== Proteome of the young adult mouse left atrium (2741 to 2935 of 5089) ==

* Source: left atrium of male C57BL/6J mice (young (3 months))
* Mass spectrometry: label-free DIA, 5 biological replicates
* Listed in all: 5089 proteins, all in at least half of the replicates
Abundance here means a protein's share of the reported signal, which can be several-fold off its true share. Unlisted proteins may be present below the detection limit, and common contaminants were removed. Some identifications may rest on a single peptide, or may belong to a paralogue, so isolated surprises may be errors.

Rank,Gene name,Protein id,Protein name,Amount (ppm),Detected in
2741,Prkcsh,O08795,Glucosidase 2 subunit beta,12,5/5
2742,Stab1,Q8R4Y4,Stabilin-1,12,5/5
2743,Psph,Q99LS3,Phosphoserine phosphatase,12,5/5
2744,Nolc1,E9Q5C9,Nucleolar and coiled-body phosphoprotein 1,12,5/5
2745,Elac2,Q80Y81,Zinc phosphodiesterase ELAC protein 2,12,5/5
2746,Apobec2,Q9WV35,C->U-editing enzyme APOBEC-2,12,5/5
2747,Chkb,O55229,Choline/ethanolamine kinase,12,5/5
2748,Nup85,Q8R480,Nuclear pore complex protein Nup85,12,5/5
2749,Srsf6,Q3TWW8,Serine/arginine-rich splicing factor 6,12,5/5
2750,Dcaf11,Q91VU6,DDB1- and CUL4-associated factor 11,12,5/5
2751,Cox17,P56394,Cytochrome c oxidase copper chaperone,12,5/5
2752,Rgs6,Q9Z2H2,Regulator of G-protein signaling 6,12,5/5
2753,Bak1,O08734,Bcl-2 homologous antagonist/killer,12,5/5
2754,Xrn1,P97789,5'-3' exoribonuclease 1,12,5/5
2755,Ei24,Q61070,Etoposide-induced protein 2.4,12,5/5
2756,Pdpk1,Q9Z2A0,3-phosphoinositide-dependent protein kinase 1,11,5/5
2757,Epha4,Q03137,Ephrin type-A receptor 4,11,5/5
2758,Snrpa,Q62189,U1 small nuclear ribonucleoprotein A,11,4/5
2759,Mob4,Q6PEB6,MOB-like protein phocein,11,5/5
2760,Rps6kb2,Q9Z1M4,Ribosomal protein S6 kinase beta-2,11,5/5
2761,Zfand1,Q8BFR6,AN1-type zinc finger protein 1,11,5/5
2762,Pick1,Q62083,PRKCA-binding protein,11,5/5
2763,Sdcbp,O08992,Syntenin-1,11,4/5
2764,Calu,O35887,Calumenin,11,5/5
2765,F12,Q80YC5,Coagulation factor XII,11,5/5
2766,Nudt5,Q9JKX6,ADP-sugar pyrophosphatase,11,5/5
2767,Iqsec1,Q8R0S2,IQ motif and SEC7 domain-containing protein 1,11,5/5
2768,Slc2a4,P14142,"Solute carrier family 2, facilitated glucose transporter member 4",11,5/5
2769,Fam234a,Q8C0Z1,Protein FAM234A,11,5/5
2770,Tbc1d9b,Q5SVR0,TBC1 domain family member 9B,11,5/5
2771,Hdhd5,Q91WM2,Haloacid dehalogenase-like hydrolase domain-containing 5,11,5/5
2772,Nr3c1,P06537,Glucocorticoid receptor,11,5/5
2773,Ndnf,Q8C119,Protein NDNF,11,5/5
2774,Dnajc7,Q9QYI3,DnaJ homolog subfamily C member 7,11,5/5
2775,Diaph1,O08808,Protein diaphanous homolog 1,11,5/5
2776,Mia3,Q8BI84,Transport and Golgi organization protein 1 homolog,11,5/5
2777,Ctsa,P16675,Lysosomal protective protein,11,5/5
2778,Abcc4,E9Q236,ATP-binding cassette sub-family C member 4,11,5/5
2779,Rbm3,O89086,RNA-binding protein 3,11,5/5
2780,Igkv5-48,P01642,Immunoglobulin kappa variable 5-48,11,5/5
2781,Nup88,Q8CEC0,Nuclear pore complex protein Nup88,11,5/5
2782,Ogfr,Q99PG2,Opioid growth factor receptor,11,5/5
2783,Lrba,Q9ESE1,Lipopolysaccharide-responsive and beige-like anchor protein,11,5/5
2784,Enoph1,Q8BGB7,Enolase-phosphatase E1,11,5/5
2785,Psmd5,Q8BJY1,26S proteasome non-ATPase regulatory subunit 5,11,5/5
2786,Tkfc,Q8VC30,Triokinase/FMN cyclase,11,5/5
2787,Trappc1,Q5NCF2,Trafficking protein particle complex subunit 1,11,5/5
2788,Ubxn4,Q8VCH8,UBX domain-containing protein 4,11,5/5
2789,Slfn5,Q8CBA2,Schlafen family member 5,11,5/5
2790,Plrg1,Q922V4,Pleiotropic regulator 1,11,5/5
2791,Khk,P97328,Ketohexokinase,11,5/5
2792,Pf4,Q9Z126,Platelet factor 4,11,4/5
2793,Arhgef1,Q61210,Rho guanine nucleotide exchange factor 1,11,5/5
2794,Slc9a6,A1L3P4,Sodium/hydrogen exchanger 6,11,5/5
2795,Ubr3,Q5U430,E3 ubiquitin-protein ligase UBR3,11,5/5
2796,Aifm2,Q8BUE4,Ferroptosis suppressor protein 1,11,5/5
2797,Pdk3,Q922H2,"[Pyruvate dehydrogenase (acetyl-transferring)] kinase isozyme 3, mitochondrial",11,5/5
2798,Ate1,Q9Z2A5,Arginyl-tRNA--protein transferase 1,11,5/5
2799,Oard1,Q8R5F3,ADP-ribose glycohydrolase OARD1,11,5/5
2800,Pdia5,Q921X9,Protein disulfide-isomerase A5,11,5/5
2801,Stau1,Q9Z108,Double-stranded RNA-binding protein Staufen homolog 1,11,5/5
2802,Ltbp2,O08999,Latent-transforming growth factor beta-binding protein 2,11,5/5
2803,Map1s,Q8C052,Microtubule-associated protein 1S,11,5/5
2804,Ca4,Q64444,Carbonic anhydrase 4,11,5/5
2805,Fry,E9Q8I9,Protein furry homolog,11,5/5
2806,Ubtf,P25976,Nucleolar transcription factor 1,11,5/5
2807,Ewsr1,Q61545,RNA-binding protein EWS,11,5/5
2808,Fnbp1,Q80TY0,Formin-binding protein 1,11,5/5
2809,Psma5,Q9Z2U1,Proteasome subunit alpha type-5,11,5/5
2810,Vps35l,Q8BWQ6,VPS35 endosomal protein-sorting factor-like,11,5/5
2811,Saa4,P31532,Serum amyloid A-4 protein,11,5/5
2812,Txndc12,Q9CQU0,Thioredoxin domain-containing protein 12,11,5/5
2813,Tcerg1,Q8CGF7,Transcription elongation regulator 1,11,5/5
2814,Ghdc,Q99J23,GH3 domain-containing protein,11,5/5
2815,Mpdu1,Q9R0Q9,Mannose-P-dolichol utilization defect 1 protein,11,5/5
2816,Spcs2,Q9CYN2,Signal peptidase complex subunit 2,11,5/5
2817,Pon1,P52430,Serum paraoxonase/arylesterase 1,11,5/5
2818,Tfb1m,Q8JZM0,"Dimethyladenosine transferase 1, mitochondrial",11,5/5
2819,Plcb3,P51432,"1-phosphatidylinositol 4,5-bisphosphate phosphodiesterase beta-3",11,5/5
2820,Ehhadh,Q9DBM2,Peroxisomal bifunctional enzyme,11,5/5
2821,Pcid2,Q8BFV2,PCI domain-containing protein 2,11,5/5
2822,Ankrd17,Q99NH0,Ankyrin repeat domain-containing protein 17,11,5/5
2823,Nfix,P70257,Nuclear factor 1 X-type,11,5/5
2824,Csnk1d,Q9DC28,Casein kinase I isoform delta,11,5/5
2825,Abcb6,Q9DC29,ATP-binding cassette sub-family B member 6,11,5/5
2826,Fuca1,Q99LJ1,Tissue alpha-L-fucosidase,11,4/5
2827,Supt5h,O55201,Transcription elongation factor SPT5,11,5/5
2828,Strip2,Q8C9H6,Striatin-interacting proteins 2,11,5/5
2829,Ccdc50,Q810U5,Coiled-coil domain-containing protein 50,11,5/5
2830,Tmem30a,Q8VEK0,Cell cycle control protein 50A,11,5/5
2831,Pld3,O35405,5'-3' exonuclease PLD3,11,5/5
2832,Emc8,O70378,ER membrane protein complex subunit 8,11,5/5
2833,Slc12a2,P55012,Solute carrier family 12 member 2,11,5/5
2834,Rab3ip,Q68EF0,Rab-3A-interacting protein,11,4/5
2835,Myd88,P22366,Myeloid differentiation primary response protein MyD88,11,5/5
2836,Zfand6,Q9DCH6,AN1-type zinc finger protein 6,11,5/5
2837,Cert1,Q9EQG9,Ceramide transfer protein,11,5/5
2838,Nisch,Q80TM9,Nischarin,11,5/5
2839,Minpp1,Q9Z2L6,Multiple inositol polyphosphate phosphatase 1,11,5/5
2840,Cd44,P15379,CD44 antigen,11,5/5
2841,Ik,Q9Z1M8,Protein Red,11,5/5
2842,Trappc4,Q9ES56,Trafficking protein particle complex subunit 4,11,5/5
2843,Arhgef2,Q60875,Rho guanine nucleotide exchange factor 2,11,5/5
2844,Vps26b,Q8C0E2,Vacuolar protein sorting-associated protein 26B,11,5/5
2845,Mtg1,Q8R2R6,Mitochondrial ribosome-associated GTPase 1,11,5/5
2846,Nsfl1c,Q9CZ44,NSFL1 cofactor p47,11,5/5
2847,Itpa,Q9D892,Inosine triphosphate pyrophosphatase,11,5/5
2848,Ehbp1,Q69ZW3,EH domain-binding protein 1,11,5/5
2849,Gfod1,Q3UHD2,Glucose-fructose oxidoreductase domain-containing protein 1,11,5/5
2850,Tbc1d22a,Q8R5A6,TBC1 domain family member 22A,11,3/5
2851,Slco3a1,Q8R3L5,Solute carrier organic anion transporter family member 3A1,11,5/5
2852,Coa6,Q8BGD8,Cytochrome c oxidase assembly factor 6 homolog,11,5/5
2853,Lrrc8a,Q80WG5,Volume-regulated anion channel subunit LRRC8A,11,5/5
2854,Hspb8,Q9JK92,Heat shock protein beta-8,11,5/5
2855,Lrrc8c,Q8R502,Volume-regulated anion channel subunit LRRC8C,11,5/5
2856,Vps13a,Q5H8C4,Intermembrane lipid transfer protein VPS13A,11,5/5
2857,Vamp2,P63044,Vesicle-associated membrane protein 2,11,5/5
2858,Itm2b,O89051,Integral membrane protein 2B,11,5/5
2859,Usp47,Q8BY87,Ubiquitin carboxyl-terminal hydrolase 47,11,5/5
2860,Naa25,Q8BWZ3,"N-alpha-acetyltransferase 25, NatB auxiliary subunit",11,5/5
2861,Lman2l,P59481,VIP36-like protein,11,5/5
2862,Wdr48,Q8BH57,WD repeat-containing protein 48,11,5/5
2863,Syt1,P46096,Synaptotagmin-1,11,5/5
2864,Gpaa1,Q9WTK3,GPI-anchor transamidase component GPAA1,11,4/5
2865,Rbm25,B2RY56,RNA-binding protein 25,10,4/5
2866,Rab24,P35290,Ras-related protein Rab-24,10,5/5
2867,Cars1,Q9ER72,"Cysteine--tRNA ligase, cytoplasmic",10,5/5
2868,Prpf4,Q9DAW6,U4/U6 small nuclear ribonucleoprotein Prp4,10,5/5
2869,Gvin1,Q80SU7,Interferon-induced very large GTPase 1,10,5/5
2870,Tbc1d17,Q8BYH7,TBC1 domain family member 17,10,5/5
2871,Prpf31,Q8CCF0,U4/U6 small nuclear ribonucleoprotein Prp31,10,5/5
2872,Numb,Q9QZS3,Protein numb homolog,10,5/5
2873,Tspan8,Q8R3G9,Tetraspanin-8,10,5/5
2874,Exoc4,O35382,Exocyst complex component 4,10,5/5
2875,Abhd12,Q99LR1,Lysophosphatidylserine lipase ABHD12,10,5/5
2876,Ass1,P16460,Argininosuccinate synthase,10,5/5
2877,Cpsf4,Q8BQZ5,Cleavage and polyadenylation specificity factor subunit 4,10,4/5
2878,Skic3,F8VPK0,Superkiller complex protein 3,10,5/5
2879,Mrps16,Q9CPX7,Small ribosomal subunit protein bS16m,10,5/5
2880,Tbc1d5,Q80XQ2,TBC1 domain family member 5,10,5/5
2881,Marchf5,Q3KNM2,E3 ubiquitin-protein ligase MARCHF5,10,5/5
2882,Sdhaf1,Q3U276,"Succinate dehydrogenase assembly factor 1, mitochondrial",10,5/5
2883,Rrm2b,Q6PEE3,Ribonucleoside-diphosphate reductase subunit M2 B,10,5/5
2884,Aldh1l1,Q8R0Y6,Cytosolic 10-formyltetrahydrofolate dehydrogenase,10,5/5
2885,U2surp,Q6NV83,U2 snRNP-associated SURP motif-containing protein,10,5/5
2886,Mrps31,Q61733,Small ribosomal subunit protein mS31,10,5/5
2887,Cbx3,P23198,Chromobox protein homolog 3,10,5/5
2888,Tsc22d4,Q9EQN3,TSC22 domain family protein 4,10,5/5
2889,Ica1,P97411,Islet cell autoantigen 1,10,5/5
2890,Rpa1,Q8VEE4,Replication protein A 70 kDa DNA-binding subunit,10,5/5
2891,Elp3,Q9CZX0,Elongator complex protein 3,10,5/5
2892,Plod3,Q9R0E1,Multifunctional procollagen lysine hydroxylase and glycosyltransferase LH3,10,5/5
2893,Uckl1,Q91YL3,Uridine-cytidine kinase-like 1,10,5/5
2894,Rptor,Q8K4Q0,Regulatory-associated protein of mTOR,10,5/5
2895,Gna12,P27600,Guanine nucleotide-binding protein subunit alpha-12,10,5/5
2896,Abcc1,O35379,Multidrug resistance-associated protein 1,10,5/5
2897,D2hgdh,Q8CIM3,"D-2-hydroxyglutarate dehydrogenase, mitochondrial",10,5/5
2898,Plscr3,Q9JIZ9,Phospholipid scramblase 3,10,5/5
2899,P01843,P01843,Ig lambda-1 chain C region,10,5/5
2900,Fgf13,P70377,Fibroblast growth factor 13,10,5/5
2901,Pde1c,Q64338,"Dual specificity calcium/calmodulin-dependent 3',5'-cyclic nucleotide phosphodiesterase 1C",10,5/5
2902,Snx4,Q91YJ2,Sorting nexin-4,10,5/5
2903,Rab3gap1,Q80UJ7,Rab3 GTPase-activating protein catalytic subunit,10,5/5
2904,Gsta2/Gsta1,P10648,Glutathione S-transferase A2,10,5/5
2905,Fxr1,Q61584,RNA-binding protein FXR1,10,5/5
2906,Cmtr1,Q9DBC3,Cap-specific mRNA (nucleoside-2'-O-)-methyltransferase 1,10,5/5
2907,Ctdnep1,Q3TP92,CTD nuclear envelope phosphatase 1,10,5/5
2908,Slc4a3,P16283,Anion exchange protein 3,10,5/5
2909,Dis3l2,Q8CI75,DIS3-like exonuclease 2,10,5/5
2910,Luc7l3,Q5SUF2,Luc7-like protein 3,10,5/5
2911,Trim32,Q8CH72,E3 ubiquitin-protein ligase TRIM32,10,5/5
2912,Tmem9b,Q9JJR8,Transmembrane protein 9B,10,5/5
2913,Kif2a,P28740,Kinesin-like protein KIF2A,10,5/5
2914,Chmp7,Q8R1T1,Charged multivesicular body protein 7,10,5/5
2915,Acsl4,Q9QUJ7,Long-chain-fatty-acid--CoA ligase 4,10,5/5
2916,Dlgap4,B1AZP2,Disks large-associated protein 4,10,5/5
2917,Abca9,Q8K449,ATP-binding cassette sub-family A member 9,10,5/5
2918,Mul1,Q8VCM5,Mitochondrial ubiquitin ligase activator of NFKB 1,10,5/5
2919,Fkbp8,O35465,Peptidyl-prolyl cis-trans isomerase FKBP8,10,5/5
2920,Atp13a1,Q9EPE9,Endoplasmic reticulum transmembrane helix translocase,10,5/5
2921,Trim3,Q9R1R2,Tripartite motif-containing protein 3,10,5/5
2922,Rbm20,Q3UQS8,RNA-binding protein 20,10,5/5
2923,Susd2,Q9DBX3,Sushi domain-containing protein 2,10,5/5
2924,Ptp4a2,O70274,Protein tyrosine phosphatase type IVA 2,10,5/5
2925,Terf2ip,Q91VL8,Telomeric repeat-binding factor 2-interacting protein 1,10,3/5
2926,Sntb1,Q99L88,Beta-1-syntrophin,10,5/5
2927,Ciao3,Q7TMW6,Cytosolic iron-sulfur assembly component 3,10,5/5
2928,Wdr77,Q99J09,Methylosome protein WDR77,10,4/5
2929,Ptms,Q9D0J8,Parathymosin,10,5/5
2930,Golga4,Q91VW5,Golgin subfamily A member 4,10,5/5
2931,Ccdc124,Q9D8X2,Coiled-coil domain-containing protein 124,10,5/5
2932,Atp8a1,P70704,Phospholipid-transporting ATPase IA,10,5/5
2933,Ccdc47,Q9D024,PAT complex subunit CCDC47,10,5/5
2934,Ddhd1,Q80YA3,Phospholipase DDHD1,10,5/5
2935,Dmtn,Q9WV69,Dematin,9.9,5/5